Peptides from formaldehyde-crosslinked RNA-binding regions in Drosophila S2 cells

Formaldehyde-crosslinked Drosophila S2 cells were lysed, polyA+ RNA was captured on oligo-dT beads, and the bound proteins were digested on the beads to remove parts not held to RNA. The RNA was then eluted, the crosslinks were reversed by heat, and the peptides that had been attached to RNA were analysed by mass spectrometry. Non-crosslinked cells processed identically were the control, so proteins detected here point to regions lying close to RNA.

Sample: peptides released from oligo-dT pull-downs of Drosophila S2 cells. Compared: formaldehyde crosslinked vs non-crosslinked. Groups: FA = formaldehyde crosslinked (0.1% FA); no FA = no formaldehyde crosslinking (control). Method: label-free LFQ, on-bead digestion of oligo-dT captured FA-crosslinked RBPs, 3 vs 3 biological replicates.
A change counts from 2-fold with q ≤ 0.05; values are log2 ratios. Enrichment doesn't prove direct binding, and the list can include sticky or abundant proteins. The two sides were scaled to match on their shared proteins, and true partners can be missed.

Of 51 proteins tested, 34 were enriched.

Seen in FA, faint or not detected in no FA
Polyadenylate-binding protein (pAbp) [P21187]: 3/3 replicates; Small ribosomal subunit protein eS26 (RpS26) [P13008]: 3/3 replicates; Small ribosomal subunit protein uS5 (RpS2) [P31009]: 3/3 replicates; Small ribosomal subunit protein eS28 (RpS28b) [Q9W334]: 3/3 replicates; RNA-binding protein squid (sqd) [Q08473]: 3/3 replicates; Staphylococcal nuclease domain-containing protein 1 (Tudor-SN) [Q9W0S7]: 3/3 replicates; LD32469p (SC35) [Q9V3T8]: 3/3 replicates; Heterogeneous nuclear ribonucleoprotein A1 (Hrb98DE) [P07909]: 3/3 replicates; Protein alan shepard (shep) [Q8MSV2]: 3/3 replicates; Probable small nuclear ribonucleoprotein Sm D1 (SmD1) [Q9VU02]: 3/3 replicates; Eukaryotic translation initiation factor 3 subunit C (eIF3c) [A1ZAX1]: 3/3 replicates; Large ribosomal subunit protein bL19m (mRpL19) [Q9VHN6]: 3/3 replicates; SD06613p (vig2) [Q960D3]: 3/3 replicates.
RNA-binding protein 1 (Rbp1) [Q02427]: 3/3 replicates; Probable small nuclear ribonucleoprotein Sm D2 (SmD2) [Q9VI10]: 3/3 replicates; RNA-binding protein lark (lark) [Q94901]: 3/3 replicates; RE74585p (Dmel\CG9775) [Q9VN39]: 3/3 replicates; LD30155p (lost) [Q9VN21]: 3/3 replicates; 205 kDa microtubule-associated protein (Map205) [P23226]: 3/3 replicates; Small ribosomal subunit protein eS19A (RpS19a) [P39018]: 3/3 replicates; Dodeca-satellite-binding protein 1, isoform A (Dp1) [Q7KN75]: 3/3 replicates; IGF-II mRNA-binding protein (Imp) [Q9VZ69]: 3/3 replicates; ATP-dependent RNA helicase p62 (Rm62) [P19109]: 3/3 replicates; LD07162p (vig) [Q9V426]: 3/3 replicates; Zinc finger protein swm (swm) [Q9VIV2]: 3/3 replicates; Small nuclear ribonucleoprotein-associated protein B (SmB) [Q05856]: 3/3 replicates.
Regulator of nonsense transcripts 1 homolog (Upf1) [Q9VYS3]: 3/3 replicates; 40S ribosomal protein S14 (RpS14b) [X2JCX8]: 3/3 replicates; Eukaryotic translation initiation factor 3 subunit H (eIF3h) [Q9U9Q4]: 3/3 replicates; RNA-binding protein cabeza (caz) [Q27294]: 3/3 replicates; Zinc finger protein on ecdysone puffs (Pep) [P41073]: 3/3 replicates; Eukaryotic initiation factor 4A-III (CG7483) [Q9VHS8]: 3/3 replicates; Large ribosomal subunit protein eL22 (RpL22) [P50887]: 3/3 replicates; Polyadenylate-binding protein 2 (Pabp2) [Q7KNF2]: 3/3 replicates.

The proteins recovered are largely canonical RNA-binding proteins: poly(A)-binding protein, the hnRNPs squid and Hrb98DE, SmD1, SC35, IGF-II mRNA-binding protein, shep and several small ribosomal subunit proteins. None of these were detected in the non-crosslinked control. Because quantities come from a limited set of RNA-proximal peptides, levels reflect peptide recovery rather than whole-protein abundance.